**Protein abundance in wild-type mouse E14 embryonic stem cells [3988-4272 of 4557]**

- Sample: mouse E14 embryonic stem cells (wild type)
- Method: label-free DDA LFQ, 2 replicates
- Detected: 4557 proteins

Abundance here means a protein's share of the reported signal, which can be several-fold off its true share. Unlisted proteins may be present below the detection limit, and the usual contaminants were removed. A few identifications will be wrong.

| gene name | accession | name | abundance (ppm) |
| --- | --- | --- | --- |
| Haus8 | Q99L00 | HAUS augmin-like complex subunit 8 | 2.8 |
| Hebp2 | Q9WU63 | Heme-binding protein 2 | 2.7 |
| Ccdc137 | Q8R0K4 | Coiled-coil domain-containing protein 137 | 2.7 |
| Arxes2 | C0HK80 | Adipocyte-related X-chromosome expressed sequence 2 | 2.7 |
| Usp42 | B2RQC2 | Ubiquitin carboxyl-terminal hydrolase 42 | 2.7 |
| Uimc1 | E9Q577 | BRCA1-A complex subunit RAP80 | 2.7 |
| Mccc1 | Q99MR8 | Methylcrotonoyl-CoA carboxylase subunit alpha, mitochondrial | 2.7 |
| Anapc10 | Q8K2H6 | Anaphase-promoting complex subunit 10 | 2.7 |
| Ears2 | Q9CXJ1 | Nondiscriminating glutamyl-tRNA synthetase EARS2, mitochondrial | 2.7 |
| Spen | A2ADB1 | Msx2-interacting protein | 2.7 |
| Stk10 | O55098 | Serine/threonine-protein kinase 10 | 2.7 |
| Lrr1 | D3YY91 | Leucine-rich repeat protein 1 | 2.7 |
| Stxbp3 | Q60770 | Syntaxin-binding protein 3 | 2.7 |
| Rp2 | Q9EPK2 | Protein XRP2 | 2.7 |
| Akr7a2 | Q8CG76 | Aflatoxin B1 aldehyde reductase member 2 | 2.7 |
| Ergic1 | A0A494BAX4 | Endoplasmic reticulum-Golgi intermediate compartment protein 1 | 2.7 |
| Gtf3c5 | Q8R2T8 | General transcription factor 3C polypeptide 5 | 2.7 |
| Tbc1d2b | Q3U0J8 | TBC1 domain family member 2B | 2.7 |
| Sri | Q6P069 | Sorcin | 2.7 |
| Appbp2 | Q9DAX9 | Amyloid protein-binding protein 2 | 2.7 |
| Rbm5 | Q91YE7 | RNA-binding protein 5 | 2.7 |
| Sord | Q64442 | Sorbitol dehydrogenase | 2.7 |
| Hvcn1 | Q3U2S8 | Voltage-gated hydrogen channel 1 | 2.7 |
| Commd7 | A2AU52 | COMM domain-containing protein 7 | 2.7 |
| Gpatch1 | Q9DBM1 | G patch domain-containing protein 1 | 2.7 |
| Yrdc | Q3U5F4 | Threonylcarbamoyl-AMP synthase | 2.7 |
| Ttf1 | Q62187 | Transcription termination factor 1 | 2.7 |
| Crebbp | F8VPR5 | CREB-binding protein | 2.6 |
| Rps6kb1 | Q8BSK8 | Ribosomal protein S6 kinase beta-1 | 2.6 |
| Prxl2b | Q9DB60 | Prostamide/prostaglandin F synthase | 2.6 |
| Yju2 | Q9D6J3 | Splicing factor YJU2 | 2.6 |
| Nedd4l | A0A494BA39 | E3 ubiquitin-protein ligase NEDD4-like | 2.6 |
| Atp1a3 | Q8VCE0 | Sodium/potassium-transporting ATPase subunit alpha-3 | 2.6 |
| Glmn | Q3T9A5 | Glomulin | 2.6 |
| Timm21 | Q8CCM6 | Mitochondrial import inner membrane translocase subunit Tim21 | 2.6 |
| Cdkal1 | Q91WE6 | Threonylcarbamoyladenosine tRNA methylthiotransferase | 2.6 |
| Gkap1 | Q9JMB0 | G kinase-anchoring protein 1 | 2.6 |
| Zfp809 | G3X9G7 | Zinc finger protein 809 | 2.6 |
| Chmp2b | A0A338P7L8 | Charged multivesicular body protein 2b | 2.6 |
| Ggps1 | A0A1Y7VM16 | Geranylgeranyl pyrophosphate synthase | 2.6 |
| Tox4 | Q8BU11 | TOX high mobility group box family member 4 | 2.6 |
| P4ha2 | Q60716 | Prolyl 4-hydroxylase subunit alpha-2 | 2.6 |
| Ino80b | A0A0R4J0C7 | INO80 complex subunit B | 2.6 |
| Phf14 | G5E8S0 | PHD finger protein 14 | 2.6 |
| Gmfg | Q9ERL7 | Glia maturation factor gamma | 2.6 |
| Smc1b | Q920F6 | Structural maintenance of chromosomes protein 1B | 2.6 |
| Gba | A0A0G2JDK2 | Glucosylceramidase | 2.6 |
| Cnot4 | Q05BG1 | CCR4-NOT transcription complex subunit 4 | 2.5 |
| Plekhg5 | A0A0A0MQC2 | Pleckstrin homology domain-containing family G member 5 | 2.5 |
| Cdca7l | Q922M5 | Cell division cycle-associated 7-like protein | 2.5 |
| Gnaq | P21279 | Guanine nucleotide-binding protein G(q) subunit alpha | 2.5 |
| Irf3 | A0A140LHE6 | Interferon regulatory factor 3 | 2.5 |
| Asb6 | Q91ZU1 | Ankyrin repeat and SOCS box protein 6 | 2.5 |
| Med22 | A2ALA4 | Mediator of RNA polymerase II transcription subunit 22 | 2.5 |
| Pals1 | Q9JLB2 | Protein PALS1 | 2.5 |
| Rsbn1 | Q80T69 | Lysine-specific demethylase 9 | 2.5 |
| Kmt2d | A0A0A0MQ73 | Histone-lysine N-methyltransferase | 2.5 |
| Slbp | Q8K2W7 | Histone RNA hairpin-binding protein | 2.5 |
| Tanc1 | E9QAF9 | Protein TANC1 | 2.5 |
| Rilpl1 | Q9JJC6 | RILP-like protein 1 | 2.5 |
| Znf593 | Q9DB42 | Zinc finger protein 593 | 2.5 |
| Adat2 | Q6P6J0 | tRNA-specific adenosine deaminase 2 | 2.5 |
| Eif4g3 | Z4YKC4 | Eukaryotic translation initiation factor 4 gamma 3 | 2.5 |
| Palld | Q9ET54 | Palladin | 2.5 |
| Unk | Q8BL48 | RING finger protein unkempt homolog | 2.5 |
| Mvk | D3YV77 | Mevalonate kinase | 2.5 |
| Rad54l2 | E9QKL0 | Helicase ARIP4 | 2.5 |
| Zmat3 | B9EI21 | Zinc finger matrin-type protein 3 | 2.5 |
| Anpep | P97449 | Aminopeptidase N | 2.5 |
| Alkbh8 | Q80Y20 | tRNA (carboxymethyluridine(34)-5-O)-methyltransferase ALKBH8 | 2.4 |
| Timm29 | Q8BGX2 | Mitochondrial import inner membrane translocase subunit Tim29 | 2.4 |
| Prpf39 | E9QJV4 | Pre-mRNA-processing factor 39 | 2.4 |
| Plxna1 | P70206 | Plexin-A1 | 2.4 |
| Arid1b | E9Q4N6 | AT-rich interaction domain 1B | 2.4 |
| Fat1 | F2Z4A3 | FAT atypical cadherin 1 | 2.4 |
| Erlin1 | Q91X78 | Erlin-1 | 2.4 |
| Nr2c2ap | Q3TV70 | Nuclear receptor 2C2-associated protein | 2.4 |
| Mapkapk2 | P49138 | MAP kinase-activated protein kinase 2 | 2.4 |
| Gpc3 | Q8CFZ4 | Glypican-3 | 2.4 |
| Stat2 | Q9QXJ2 | Signal transducer and activator of transcription | 2.4 |
| Itgav | A2AKI5 | Integrin alpha-V | 2.4 |
| Mrgbp | Q9DAT2 | MRG/MORF4L-binding protein | 2.4 |
| Smarcc2 | Q3UID0 | SWI/SNF complex subunit SMARCC2 | 2.4 |
| Pask | Q8CEE6 | PAS domain-containing serine/threonine-protein kinase | 2.4 |
| Trit1 | Q80UN9 | tRNA dimethylallyltransferase | 2.4 |
| Dtx3l | Q3UIR3 | E3 ubiquitin-protein ligase DTX3L | 2.4 |
| Acbd6 | Q9D061 | Acyl-CoA-binding domain-containing protein 6 | 2.4 |
| Nanp | Q9CPT3 | N-acylneuraminate-9-phosphatase | 2.4 |
| Ndufa7 | Q9Z1P6 | NADH dehydrogenase [ubiquinone] 1 alpha subcomplex subunit 7 | 2.4 |
| Ubxn6 | B8JJA4 | UBX domain-containing protein 6 | 2.4 |
| Gabpb2 | P81069 | GA-binding protein subunit beta-2 | 2.4 |
| 2410004B18Rik | Q9CWU4 | UPF0690 protein C1orf52 homolog | 2.4 |
| Zyg11b | Q3UFS0 | Protein zyg-11 homolog B | 2.4 |
| Banp | Q8VBU8 | Protein BANP | 2.4 |
| Tmem165 | P52875 | Putative divalent cation/proton antiporter TMEM165 | 2.4 |
| Vps51 | Q3UVL4 | Vacuolar protein sorting-associated protein 51 homolog | 2.3 |
| Akirin2 | B1AXD8 | Akirin-2 | 2.3 |
| Gpc4 | P51655 | Glypican-4 | 2.3 |
| Dab2 | Q9DCE6 | Disabled homolog 2 | 2.3 |
| Hsd17b14 | E9Q3D4 | L-fucose dehydrogenase | 2.3 |
| P3h1 | A6PW84 | Prolyl 3-hydroxylase 1 | 2.3 |
| Coasy | Q9DBL7 | Bifunctional coenzyme A synthase | 2.3 |
| Pcbp4 | A0A0R4J044 | Poly(rC)-binding protein 4 | 2.3 |
| Map7d2 | A2AG50 | MAP7 domain-containing protein 2 | 2.3 |
| Des | P31001 | Desmin | 2.3 |
| Myo9b | E9QKV6 | Unconventional myosin-IXb | 2.3 |
| Nek1 | B2RXQ4 | Serine/threonine-protein kinase Nek1 | 2.3 |
| Phaf1 | Q922R1 | Phagosome assembly factor 1 | 2.3 |
| Tmed5 | Q9CXE7 | Transmembrane emp24 domain-containing protein 5 | 2.3 |
| Pcbd2 | A0A0R4J1R7 | Pterin-4-alpha-carbinolamine dehydratase 2 | 2.3 |
| Gyg1 | Q9R062 | Glycogenin-1 | 2.3 |
| Dsn1 | Q9CYC5 | Kinetochore-associated protein DSN1 homolog | 2.3 |
| Zfp960 | L7N267 | Zinc finger protein 960 | 2.3 |
| Mtg1 | Q8R2R6 | Mitochondrial ribosome-associated GTPase 1 | 2.3 |
| Myl1 | A0A087WRZ7 | Myosin light chain 1/3, skeletal muscle isoform | 2.3 |
| Tarbp1 | E9Q368 | tRNA (guanosine(18)-2'-O)-methyltransferase TARBP1 | 2.3 |
| Mbtd1 | Q6P5G3 | MBT domain-containing protein 1 | 2.3 |
| Atg13 | Q91YI1 | Autophagy-related protein 13 | 2.2 |
| Bri3bp | Q8BXV2 | BRI3-binding protein | 2.2 |
| Atp6v0a1 | K3W4T3 | V-type proton ATPase subunit a | 2.2 |
| Arfgap2 | Q99K28 | ADP-ribosylation factor GTPase-activating protein 2 | 2.2 |
| Brap | Q99MP8 | BRCA1-associated protein | 2.2 |
| Taf1d | Q9D4V4 | TATA box-binding protein-associated factor RNA polymerase I subunit D | 2.2 |
| Armh3 | Q6PD19 | Armadillo-like helical domain-containing protein 3 | 2.2 |
| Prcp | Q7TMR0 | Lysosomal Pro-X carboxypeptidase | 2.2 |
| Surf1 | A0A0A6YVR9 | Surfeit locus protein 1 | 2.2 |
| Ammecr1l | A0A3Q4EHL9 | AMMECR1-like protein | 2.2 |
| Itch | Q8C863 | E3 ubiquitin-protein ligase Itchy | 2.2 |
| Ifi30 | Q9ESY9 | Gamma-interferon-inducible lysosomal thiol reductase | 2.2 |
| Ermp1 | Q3UVK0 | Endoplasmic reticulum metallopeptidase 1 | 2.2 |
| Ptk2b | E9Q2A6 | Protein-tyrosine kinase 2-beta | 2.2 |
| Rabgef1 | Q9JM13 | Rab5 GDP/GTP exchange factor | 2.2 |
| Dph6 | Q9CQ28 | Diphthine--ammonia ligase | 2.2 |
| S100pbp | E9Q5M3 | S100P-binding protein | 2.2 |
| Reep5 | G3X8R0 | Receptor expression-enhancing protein | 2.2 |
| Zmym1 | A2A7T8 | Zinc finger, MYM domain containing 1 | 2.1 |
| Smg7 | Q5RJH6 | Nonsense-mediated mRNA decay factor SMG7 | 2.1 |
| Taf1 | S4R1B9 | Transcription initiation factor TFIID subunit 1 | 2.1 |
| Cfap298 | Q8BL95 | Cilia- and flagella-associated protein 298 | 2.1 |
| Atg12 | Q9CQY1 | Ubiquitin-like protein ATG12 | 2.1 |
| Irf2bp1 | Q8R3Y8 | Interferon regulatory factor 2-binding protein 1 | 2.1 |
| Rrp8 | E9PVA2 | Ribosomal RNA-processing protein 8 | 2.1 |
| Pigx | F6RUP6 | Phosphatidylinositol-glycan biosynthesis class X protein | 2.1 |
| Rnf113a2 | Q14B01 | Ring finger protein 113A2 | 2.1 |
| Atg101 | Q9D8Z6 | Autophagy-related protein 101 | 2.1 |
| Mtmr14 | D6RDS6 | Myotubularin-related protein 14 | 2.1 |
| Ric8b | Q80XE1 | Chaperone Ric-8B | 2.1 |
| Thada | A8C756 | tRNA (32-2'-O)-methyltransferase regulator THADA | 2.1 |
| Tprgl | B1AX95 | Tumor protein p63-regulated gene 1-like protein | 2.1 |
| Tatdn1 | A0A0R4J1E8 | Putative deoxyribonuclease TATDN1 | 2.1 |
| Med23 | F8WJB0 | Mediator of RNA polymerase II transcription subunit 23 | 2.1 |
| Herc1 | E9PZP8 | HECT-type E3 ubiquitin transferase | 2.1 |
| Arhgap32 | Q811P8 | Rho GTPase-activating protein 32 | 2.1 |
| Tor1a | Q9ER39 | Torsin-1A | 2.1 |
| Fignl1 | Q8BPY9 | Fidgetin-like protein 1 | 2.1 |
| Pld3 | O35405 | 5'-3' exonuclease PLD3 | 2 |
| Ptar1 | A0A494B9V8 | Protein prenyltransferase alpha subunit repeat containing 1 | 2 |
| Ubac1 | Q8VDI7 | Ubiquitin-associated domain-containing protein 1 | 2 |
| Flcn | Q8QZS3 | Folliculin | 2 |
| Mob4 | E0CXA9 | MOB-like protein phocein | 2 |
| Inpp1 | P49442 | Inositol polyphosphate 1-phosphatase | 2 |
| Ubap1 | Q8BH48 | Ubiquitin-associated protein 1 | 2 |
| Sh3gl2 | Q8BXU5 | Endophilin-A1 | 2 |
| Lemd3 | E9QP59 | Inner nuclear membrane protein Man1 | 2 |
| Fam175b | Z4YJY0 | BRISC complex subunit Abro1 | 2 |
| Pde12 | Q3TIU4 | 2',5'-phosphodiesterase 12 | 2 |
| Rnf14 | G3XA54 | E3 ubiquitin-protein ligase RNF14 | 2 |
| Tonsl | Q6NZL6 | Tonsoku-like protein | 2 |
| Tsen34 | H7BX14 | tRNA-splicing endonuclease subunit Sen34 | 2 |
| Ciao3 | Q7TMW6 | Cytosolic iron-sulfur assembly component 3 | 2 |
| Gse1 | Q3U3C9 | Genetic suppressor element 1 | 2 |
| Ccdc127 | Q3TC33 | Coiled-coil domain-containing protein 127 | 1.9 |
| Gtf2ird1 | A0A0J9YUI9 | General transcription factor II-I repeat domain-containing protein 1 | 1.9 |
| Parva | Q3UF75 | Alpha-parvin | 1.9 |
| Fahd1 | Q8R0F8 | Oxaloacetate tautomerase FAHD1, mitochondrial | 1.9 |
| Ercc6 | F8VPZ5 | DNA excision repair protein ERCC-6 | 1.9 |
| Steep1 | Q8VDP2 | STING ER exit protein | 1.9 |
| Tbc1d17 | I6L974 | TBC1 domain family member 17 | 1.9 |
| Lrrc57 | Q8JZX5 | Leucine-rich repeat-containing protein 57 | 1.9 |
| Fdft1 | P53798 | Squalene synthase | 1.9 |
| Spart | Q8R1X6 | Spartin | 1.9 |
| Atg5 | Q99J83 | Autophagy protein 5 | 1.9 |
| Gosr2 | A2A9I0 | Golgi SNAP receptor complex member 2 | 1.9 |
| Stx5a | H3BKJ7 | Syntaxin-5 | 1.9 |
| Tcf7l1 | A1A549 | Transcription factor 7-like 1 | 1.9 |
| Lonp2 | Q9DBN5 | Lon protease homolog 2, peroxisomal | 1.9 |
| Spice1 | Q8C804 | Spindle and centriole-associated protein 1 | 1.9 |
| Hspa2 | P17156 | Heat shock-related 70 kDa protein 2 | 1.9 |
| Csnk1g3 | A0A494BAP2 | Casein kinase I isoform gamma-3 | 1.9 |
| Hscb | A0A0R4J0T0 | Iron-sulfur cluster co-chaperone protein HscB, mitochondrial | 1.9 |
| Ythdc2 | B2RR83 | 3'-5' RNA helicase YTHDC2 | 1.9 |
| Lancl1 | O89112 | Glutathione S-transferase LANCL1 | 1.9 |
| Exoc8 | Q6PGF7 | Exocyst complex component 8 | 1.9 |
| Pole2 | O54956 | DNA polymerase epsilon subunit 2 | 1.9 |
| Paip1 | D3Z3J6 | Polyadenylate-binding protein-interacting protein 1 | 1.9 |
| Setd2 | E9Q5F9 | Histone-lysine N-methyltransferase SETD2 | 1.8 |
| Ppp4r3b | Q922R5 | Serine/threonine-protein phosphatase 4 regulatory subunit 3B | 1.8 |
| Stat1 | Q99K94 | Signal transducer and activator of transcription | 1.8 |
| Cnot8 | Q9D8X5 | CCR4-NOT transcription complex subunit 8 | 1.8 |
| Fcsk | Q7TMC8 | L-fucose kinase | 1.8 |
| Parl | D6RJ50 | Presenilins-associated rhomboid-like protein, mitochondrial | 1.8 |
| Nectin2 | P32507 | Nectin-2 | 1.8 |
| Bbx | Q8VBW5 | HMG box transcription factor BBX | 1.8 |
| Fam193b | A0A286YE27 | Protein FAM193B | 1.8 |
| Cdk5rap1 | Q8BTW8 | Mitochondrial tRNA methylthiotransferase CDK5RAP1 | 1.8 |
| Smap2 | Q7TN29 | Stromal membrane-associated protein 2 | 1.8 |
| Dmtn | Q9WV69 | Dematin | 1.8 |
| Snx4 | Q91YJ2 | Sorting nexin-4 | 1.8 |
| Lin28b | Q45KJ6 | Protein lin-28 homolog B | 1.8 |
| Rufy1 | Q8BIJ7 | RUN and FYVE domain-containing protein 1 | 1.8 |
| Arvcf | P98203 | Splicing regulator ARVCF | 1.8 |
| Ndufs8 | Q8K3J1 | NADH dehydrogenase [ubiquinone] iron-sulfur protein 8, mitochondrial | 1.8 |
| Kdm6a | O70546 | Lysine-specific demethylase 6A | 1.8 |
| Hsf2 | A0A1W2P8F8 | Heat shock factor protein 2 | 1.8 |
| Brd9 | A0A0R4J175 | Bromodomain-containing protein 9 | 1.8 |
| Ino80e | A0A0U1RQ91 | INO80 complex subunit E | 1.8 |
| Smyd3 | Q9CWR2 | Histone-lysine N-methyltransferase SMYD3 | 1.8 |
| Mtx1 | G3XA66 | Metaxin-1 | 1.8 |
| Dock11 | A2AF47 | Dedicator of cytokinesis protein 11 | 1.8 |
| Kat6b | A0A5F8MQ39 | Histone acetyltransferase KAT6B | 1.8 |
| Qtrtd1 | A0A5F8MPV7 | Queuine tRNA-ribosyltransferase subunit QTRTD1 | 1.8 |
| Tsen15 | Q8R3W5 | tRNA-splicing endonuclease subunit Sen15 | 1.7 |
| Fig4 | Q91WF7 | Polyphosphoinositide phosphatase | 1.7 |
| Otud7b | B2RUR8 | OTU domain-containing protein 7B | 1.7 |
| Mtnap1 | Q6PIX9 | Mitochondrial nucleoid-associated protein 1 | 1.7 |
| Cul7 | Q8VE73 | Cullin-7 | 1.7 |
| Cdk8 | E9Q6E2 | Cyclin-dependent kinase 8 | 1.7 |
| Top3a | Q3V3P1 | DNA topoisomerase | 1.7 |
| Dffa | O54786 | DNA fragmentation factor subunit alpha | 1.7 |
| Rab5b | P61021 | Ras-related protein Rab-5B | 1.7 |
| Pank4 | Q80YV4 | 4'-phosphopantetheine phosphatase | 1.7 |
| Hif1an | Q8BLR9 | Hypoxia-inducible factor 1-alpha inhibitor | 1.7 |
| Ciao2a | Q9DCL2 | Cytosolic iron-sulfur assembly component 2A | 1.7 |
| Gatd1 | Q8BFQ8 | Glutamine amidotransferase-like class 1 domain-containing protein 1 | 1.7 |
| Mterf3 | Q8R3J4 | Transcription termination factor 3, mitochondrial | 1.7 |
| Med12 | A2AGH8 | Mediator of RNA polymerase II transcription subunit 12 | 1.7 |
| Ndufa11 | G5E814 | NADH dehydrogenase [ubiquinone] 1 alpha subcomplex subunit 11 | 1.7 |
| Aplp2 | A0A1L1SS44 | Amyloid-like protein 2 | 1.7 |
| Parp9 | Q8CAS9 | Protein mono-ADP-ribosyltransferase PARP9 | 1.7 |
| Poglut1 | Q8BYB9 | Protein O-glucosyltransferase 1 | 1.7 |
| Cenpx | Q8C4X1 | Centromere protein X | 1.7 |
| Cacul1 | E9PV69 | CDK2-associated and cullin domain-containing protein 1 | 1.7 |
| Fbxw11 | A0A286YDT6 | F-box/WD repeat-containing protein 11 | 1.7 |
| Agap1 | A0A087WRF2 | Arf-GAP with GTPase, ANK repeat and PH domain-containing protein 1 | 1.7 |
| Kansl1 | Q80TG1 | KAT8 regulatory NSL complex subunit 1 | 1.7 |
| Q9CRW3 | Q9CRW3 | UPF0538 protein C2orf76 homolog | 1.7 |
| Mrm3 | Q5ND52 | rRNA methyltransferase 3, mitochondrial | 1.7 |
| Map3k4 | O08648 | Mitogen-activated protein kinase kinase kinase 4 | 1.7 |
| Tmem9 | Q9CR23 | Proton-transporting V-type ATPase complex assembly regulator TMEM9 | 1.7 |
| Atp2b3 | Q8C048 | Calcium-transporting ATPase | 1.7 |
| Zfp62 | J3JS23 | Zinc finger protein 62 | 1.7 |
| Jagn1 | Q5XKN4 | Protein jagunal homolog 1 | 1.7 |
| Emc3 | Q99KI3 | ER membrane protein complex subunit 3 | 1.7 |
| Tle3 | Q08122 | Transducin-like enhancer protein 3 | 1.6 |
| Diaph3 | Q9Z207 | Protein diaphanous homolog 3 | 1.6 |
| Noa1 | Q9JJG9 | Nitric oxide-associated protein 1 | 1.6 |
| Taf4 | A0A2I3BPN6 | TATA-box binding protein associated factor 4 | 1.6 |
| Fkbp15 | A0A6I8MWZ0 | FK506-binding protein 15 | 1.6 |
| Ikbkg | Q8VC91 | NF-kappa-B essential modulator | 1.6 |
| Taf2 | B9EJX5 | Transcription initiation factor TFIID subunit 2 | 1.6 |
| Ccdc102a | Q3TMW1 | Coiled-coil domain-containing protein 102A | 1.6 |
| Gon4l | E9Q507 | GON-4-like protein | 1.6 |
| Nedd1 | P33215 | Protein NEDD1 | 1.6 |
| Zfp185 | G5E8W8 | Zinc finger protein 185 | 1.6 |
| Mrpl38 | Q8K2M0 | Large ribosomal subunit protein mL38 | 1.6 |
| Ankrd11 | E9Q4F7 | Ankyrin repeat domain-containing protein 11 | 1.6 |
| Tasor2 | Q5DTT3 | Protein TASOR 2 | 1.6 |
| Itpr3 | P70227 | Inositol 1,4,5-trisphosphate-gated calcium channel ITPR3 | 1.6 |
| Cdh2 | D3YYT0 | Cadherin-2 | 1.6 |
| Sestd1 | Q80UK0 | SEC14 domain and spectrin repeat-containing protein 1 | 1.6 |
| Prr12 | E9PYL2 | Proline-rich protein 12 | 1.6 |
| Traf4 | Q61382 | TNF receptor-associated factor 4 | 1.6 |
| Comtd1 | Q8BIG7 | Catechol O-methyltransferase domain-containing protein 1 | 1.6 |
| Syne2 | E9QP46 | Nesprin-2 | 1.6 |
| Knstrn | H3BKK2 | Small kinetochore-associated protein | 1.6 |
| Ncor2 | E9PY55 | Nuclear receptor corepressor 2 | 1.6 |
| Dyrk1a | F6U6X3 | Dual specificity tyrosine-phosphorylation-regulated kinase 1A | 1.6 |
| Mtarc2 | Q922Q1 | Mitochondrial amidoxime reducing component 2 | 1.6 |
| Plekha5 | A0A0N4SV65 | Pleckstrin homology domain containing, family A member 5 | 1.6 |
| Taf8 | Q9EQH4 | Transcription initiation factor TFIID subunit 8 | 1.6 |
| Dus4l | A0A0R4J016 | tRNA-dihydrouridine(20a/20b) synthase | 1.6 |
| Otulin | Q3UCV8 | Ubiquitin thioesterase otulin | 1.6 |
| Ap1m2 | A0A0R4IZX6 | AP-1 complex subunit mu-2 | 1.5 |
| Nsdhl | Q9R1J0 | Sterol-4-alpha-carboxylate 3-dehydrogenase, decarboxylating | 1.5 |
| Plcb4 | Q91UZ1 | Phosphoinositide phospholipase C | 1.5 |